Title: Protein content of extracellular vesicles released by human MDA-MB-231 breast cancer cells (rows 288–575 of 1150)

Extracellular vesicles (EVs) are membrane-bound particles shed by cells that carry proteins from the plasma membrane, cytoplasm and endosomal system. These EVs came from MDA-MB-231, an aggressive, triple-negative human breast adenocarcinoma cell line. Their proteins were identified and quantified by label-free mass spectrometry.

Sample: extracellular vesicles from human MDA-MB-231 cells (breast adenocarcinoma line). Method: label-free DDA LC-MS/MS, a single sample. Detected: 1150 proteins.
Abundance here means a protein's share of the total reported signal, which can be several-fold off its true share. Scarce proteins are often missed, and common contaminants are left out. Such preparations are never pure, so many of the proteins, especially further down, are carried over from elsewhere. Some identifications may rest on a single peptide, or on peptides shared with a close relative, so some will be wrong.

TPM3 [P06753]: 0.032%
PLIN3 [O60664]: 0.032%
GARS1 [P41250]: 0.032%
NAPA [P54920]: 0.032%
ERO1A [Q96HE7]: 0.031%
CRYZ [Q08257]: 0.031%
CROCC [Q5TZA2]: 0.031%
GIPC1 [O14908]: 0.031%
IQGAP2 [Q13576]: 0.031%
PGM1 [P36871]: 0.031%
NPEPPS [P55786]: 0.03%
EIF5A2/EIF5AL1/EIF5A [Q9GZV4]: 0.03%
TSG101 [Q99816]: 0.03%
DPP3 [Q9NY33]: 0.03%
RHOG [P84095]: 0.03%
RTN4 [Q9NQC3]: 0.029%
GLO1 [Q04760]: 0.029%
PSAT1 [Q9Y617]: 0.029%
PLXNB2 [O15031]: 0.029%
CCT6A [P40227]: 0.029%
LOXL2 [Q9Y4K0]: 0.029%
SLC44A1 [Q8WWI5]: 0.028%
CTNND1 [O60716]: 0.028%
RPSA [P08865]: 0.028%
VTA1 [Q9NP79]: 0.027%
GOT2 [P00505]: 0.027%
ACTR2 [P61160]: 0.027%
IDH1 [O75874]: 0.027%
TPT1 [P13693]: 0.027%
TXNDC5 [Q8NBS9]: 0.027%
CXADR [P78310]: 0.027%
ST13P4/ST13/ST13P5 [Q8IZP2]: 0.027%
ADGRL2 [O95490]: 0.027%
PSMA4 [P25789]: 0.027%
RRAS [P10301]: 0.027%
ENG [P17813]: 0.026%
CAPG [P40121]: 0.026%
RAB21 [Q9UL25]: 0.026%
GMPR2 [Q9P2T1]: 0.026%
TPD52L2 [O43399]: 0.026%
ITM2B [Q9Y287]: 0.026%
OLA1 [Q9NTK5]: 0.026%
TALDO1 [P37837]: 0.026%
BST2 [Q10589]: 0.025%
CFL2 [Q9Y281]: 0.025%
GNAI1 [P63096]: 0.025%
ACSL4 [O60488]: 0.025%
PTGFRN [Q9P2B2]: 0.025%
DNAJC5 [Q9H3Z4]: 0.025%
HEBP1 [Q9NRV9]: 0.025%
CCT4 [P50991]: 0.025%
CANX [P27824]: 0.025%
TPBG [Q13641]: 0.025%
NECTIN2 [Q92692]: 0.024%
PSME2 [Q9UL46]: 0.024%
RNPEP [Q9H4A4]: 0.024%
ADRB2 [P07550]: 0.024%
RPS3 [P23396]: 0.023%
RAB1B [Q9H0U4]: 0.023%
LTA4H [P09960]: 0.023%
DNAH1 [Q9P2D7]: 0.023%
SERINC3 [Q13530]: 0.023%
HGS [O14964]: 0.023%
QSOX1 [O00391]: 0.022%
HNRNPA2B1 [P22626]: 0.022%
AP2B1 [P63010]: 0.022%
PYGL [P06737]: 0.022%
VPS35 [Q96QK1]: 0.022%
PLCB3 [Q01970]: 0.022%
FLOT1 [O75955]: 0.022%
PSME1 [Q06323]: 0.022%
APEH [P13798]: 0.022%
GNAQ [P50148]: 0.022%
TSPAN6 [O43657]: 0.022%
MYL6 [P60660]: 0.022%
FLOT2 [Q14254]: 0.021%
VPS37B [Q9H9H4]: 0.021%
VPS4B [O75351]: 0.021%
RAC2 [P15153]: 0.021%
MEAK7 [Q6P9B6]: 0.021%
PSMA5 [P28066]: 0.021%
MPZL1 [O95297]: 0.021%
DLG1 [Q12959]: 0.02%
SLC44A2 [Q8IWA5]: 0.02%
NAMPT [P43490]: 0.02%
TSPAN15 [O95858]: 0.02%
PCNX1 [Q96RV3]: 0.02%
NUDT12 [Q9BQG2]: 0.02%
CACNA2D1 [P54289]: 0.02%
SLC31A1 [O15431]: 0.02%
CCT7 [Q99832]: 0.02%
BAIAP2 [Q9UQB8]: 0.02%
TARS1 [P26639]: 0.02%
HARS1 [P12081]: 0.02%
TGFBR2 [P37173]: 0.019%
STK10 [O94804]: 0.019%
RUVBL1 [Q9Y265]: 0.019%
CAPNS1 [P04632]: 0.019%
PGD [P52209]: 0.019%
PA2G4 [Q9UQ80]: 0.019%
SLC7A5 [Q01650]: 0.019%
ACTR1A [P61163]: 0.019%
PTK7 [Q13308]: 0.019%
RAB13 [P51153]: 0.019%
PACSIN3 [Q9UKS6]: 0.019%
RAB8B [Q92930]: 0.019%
SLC39A6 [Q13433]: 0.019%
GNPDA1 [P46926]: 0.019%
PITPNB [P48739]: 0.019%
AHCYL1/AHCYL2 [O43865]: 0.018%
ARL8B/ARL8A [Q9NVJ2]: 0.018%
SERPINH1 [P50454]: 0.018%
CPNE1 [Q99829]: 0.018%
ECE1 [P42892]: 0.018%
F11R [Q9Y624]: 0.018%
MAPRE1 [Q15691]: 0.018%
PLP2 [Q04941]: 0.018%
HK1 [P19367]: 0.018%
MDK [P21741]: 0.018%
LAP3 [P28838]: 0.018%
SCARB2 [Q14108]: 0.018%
POLR3D [P05423]: 0.018%
RPLP0P6/RPLP0 [Q8NHW5]: 0.017%
EVA1A [Q9H8M9]: 0.017%
APEX1 [P27695]: 0.017%
MYL12A/MYL12B [P19105]: 0.017%
ZDHHC5 [Q9C0B5]: 0.017%
PIP4P1 [Q86T03]: 0.017%
CD99L2 [Q8TCZ2]: 0.017%
CACYBP [Q9HB71]: 0.017%
STX7 [O15400]: 0.017%
EPCAM [P16422]: 0.017%
UQCRC1 [P31930]: 0.016%
DDB1 [Q16531]: 0.016%
SLC7A11 [Q9UPY5]: 0.016%
NUDC [Q9Y266]: 0.016%
EPHB2 [P29323]: 0.016%
CTSD [P07339]: 0.016%
TNFRSF10B [O14763]: 0.016%
SEPTIN10 [Q9P0V9]: 0.015%
NIBAN1 [Q9BZQ8]: 0.015%
LRP10 [Q7Z4F1]: 0.015%
PXDN [Q92626]: 0.015%
POGLUT3 [Q7Z4H8]: 0.015%
PSMA7/PSMA8 [O14818]: 0.015%
CAVIN1 [Q6NZI2]: 0.015%
TPPP3 [Q9BW30]: 0.015%
PLEC/EPPK1 [Q15149]: 0.015%
GLIPR2 [Q9H4G4]: 0.015%
CAB39 [Q9Y376]: 0.015%
YES1 [P07947]: 0.015%
NIT2 [Q9NQR4]: 0.015%
PSMA1 [P25786]: 0.015%
NEDD4L [Q96PU5]: 0.015%
ARF4 [P18085]: 0.015%
UBE2N/UBE2NL [P61088]: 0.015%
CCT2 [P78371]: 0.015%
SLC6A6 [P31641]: 0.014%
VAMP3/VAMP2 [Q15836]: 0.014%
S100A10 [P60903]: 0.014%
PEF1 [Q9UBV8]: 0.014%
ENPP1 [P22413]: 0.014%
MYADM [Q96S97]: 0.014%
PEPD [P12955]: 0.014%
VANGL1 [Q8TAA9]: 0.014%
BLMH [Q13867]: 0.014%
GLOD4 [Q9HC38]: 0.014%
HMGB1 [P09429]: 0.014%
ARPC2 [O15144]: 0.013%
NME1 [P15531]: 0.013%
GGCT [O75223]: 0.013%
AXL [P30530]: 0.013%
RAB34 [Q9BZG1]: 0.013%
MIF [P14174]: 0.013%
ULBP3 [Q9BZM4]: 0.013%
GFM2 [Q969S9]: 0.013%
SRP14 [P37108]: 0.013%
TSPAN14 [Q8NG11]: 0.013%
TGM2 [P21980]: 0.013%
SCAMP3 [O14828]: 0.013%
FAM184B [Q9ULE4]: 0.013%
RACGAP1 [Q9H0H5]: 0.013%
RNF149 [Q8NC42]: 0.013%
HLA-C/HLA-A [P10321]: 0.013%
HMGCS1 [Q01581]: 0.013%
ARRDC1 [Q8N5I2]: 0.012%
RPL7A [P62424]: 0.012%
ANO6 [Q4KMQ2]: 0.012%
AP2M1 [Q96CW1]: 0.012%
ESD [P10768]: 0.012%
ARPC3 [O15145]: 0.012%
SYPL1 [Q16563]: 0.012%
ANP32A/ANP32CP [P39687]: 0.012%
RHOC [P08134]: 0.012%
SET/SETSIP [Q01105]: 0.012%
STXBP3 [O00186]: 0.012%
UBTD1/UBTD2 [Q9HAC8]: 0.012%
STUB1 [Q9UNE7]: 0.012%
SERINC1 [Q9NRX5]: 0.012%
TMEM106B [Q9NUM4]: 0.012%
SNX3 [O60493]: 0.012%
CCT3 [P49368]: 0.012%
SYNE2 [Q8WXH0]: 0.012%
ARPC5 [O15511]: 0.012%
CALU [O43852]: 0.012%
ADK [P55263]: 0.012%
TNFRSF10A [O00220]: 0.012%
PPP2CA/PPP2CB [P67775]: 0.011%
PCBP2 [Q15366]: 0.011%
CAT [P04040]: 0.011%
CHMP2A [O43633]: 0.011%
SCARB1 [Q8WTV0]: 0.011%
AHSA1 [O95433]: 0.011%
RHEB [Q15382]: 0.011%
UROD [P06132]: 0.011%
G6PD [P11413]: 0.011%
MAP2K7 [O14733]: 0.011%
PSMD2 [Q13200]: 0.011%
CAND1 [Q86VP6]: 0.011%
RUVBL2 [Q9Y230]: 0.011%
PAFAH1B1 [P43034]: 0.011%
LMNA [P02545]: 0.011%
GSS [P48637]: 0.011%
RAB5A [P20339]: 0.011%
TMOD3 [Q9NYL9]: 0.011%
SLC7A1 [P30825]: 0.011%
CYFIP1 [Q7L576]: 0.011%
HNRNPA1L2/HNRNPA1 [Q32P51]: 0.011%
HNRNPD [Q14103]: 0.011%
GTF2E1 [P29083]: 0.011%
ERBIN [Q96RT1]: 0.011%
SCAMP2 [O15127]: 0.011%
CTTN [Q14247]: 0.011%
CAPN2 [P17655]: 0.011%
MITD1 [Q8WV92]: 0.011%
ITPRID1 [Q6ZRS4]: 0.01%
LAMTOR1 [Q6IAA8]: 0.01%
CHMP4B [Q9H444]: 0.01%
DCBLD2 [Q96PD2]: 0.01%
DIP2B [Q9P265]: 0.01%
NPC1 [O15118]: 0.01%
ECH1 [Q13011]: 0.01%
PACSIN2 [Q9UNF0]: 0.01%
PAFAH1B2 [P68402]: 0.01%
LYN [P07948]: 0.01%
ADSL [P30566]: 0.01%
TXN [P10599]: 0.01%
CDK1 [P06493]: 0.01%
TCP1 [P17987]: 0.0099%
EPHB4/EPHB3 [P54760]: 0.0098%
SRC [P12931]: 0.0096%
HNRNPU [Q00839]: 0.0096%
NANS [Q9NR45]: 0.0095%
RSU1 [Q15404]: 0.0095%
CDC37 [Q16543]: 0.0095%
RAB11A/RAB11B [P62491]: 0.0094%
CAPN1 [P07384]: 0.0094%
HNRNPK [P61978]: 0.0094%
TWF2 [Q6IBS0]: 0.0093%
ENO2 [P09104]: 0.0093%
NEDD4 [P46934]: 0.0093%
NAPG [Q99747]: 0.0092%
PDCD10 [Q9BUL8]: 0.0092%
RACK1 [P63244]: 0.0092%
NACA/NACA4P [Q13765]: 0.0091%
FKBP4 [Q02790]: 0.0091%
H1-2 [P16403]: 0.0091%
SLC2A3/SLC2A14 [P11169]: 0.0091%
RCN1 [Q15293]: 0.009%
HSP90AB2P [Q58FF8]: 0.009%
LAMP2 [P13473]: 0.009%
RANGAP1 [P46060]: 0.009%
DCTD [P32321]: 0.0089%
VPS26A [O75436]: 0.0088%
ATP6V1A [P38606]: 0.0088%
SIK2 [Q9H0K1]: 0.0088%
PRNP [P04156]: 0.0088%
TP53I3 [Q53FA7]: 0.0087%
ACY1 [Q03154]: 0.0086%
SCAMP4 [Q969E2]: 0.0086%
APRT [P07741]: 0.0086%
SLC4A7 [Q9Y6M7]: 0.0085%
KRAS/HRAS/NRAS [P01116]: 0.0085%
PIP5K1A [Q99755]: 0.0085%
VPS4A [Q9UN37]: 0.0085%
EFHD2 [Q96C19]: 0.0085%
PGLS [O95336]: 0.0083%
SEC23A [Q15436]: 0.0083%